Title: MAT2A (S-adenosylmethionine synthase) in Canis lupus [A0A5F4CWJ3]

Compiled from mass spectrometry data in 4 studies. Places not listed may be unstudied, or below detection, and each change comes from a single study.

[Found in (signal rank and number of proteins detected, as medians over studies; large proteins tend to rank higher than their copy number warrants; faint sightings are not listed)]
MDCK cells (Canis lupus familiaris with Influenza A virus) [#390 of 1300 (1 study)]
SI-6 cells (Canis lupus familiaris with Influenza A virus) [#450 of 1300 (1 study)]
mammary tumor [#580 of 2000 (1 study)]
endothelial colony-forming cells [#1800 of 7200 (1 study)]

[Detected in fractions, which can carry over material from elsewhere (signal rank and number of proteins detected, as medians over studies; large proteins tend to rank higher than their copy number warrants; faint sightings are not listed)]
distal colon, mucus [#630 of 3600 (1 study)]
cecum, mucus [#640 of 2700 (1 study)]
ileum, mucus [#700 of 3100 (1 study)]
proximal colon, mucus [#720 of 3200 (1 study)]
duodenum, mucus [#850 of 3300 (1 study)]
jejunum, mucus [#970 of 3500 (1 study)]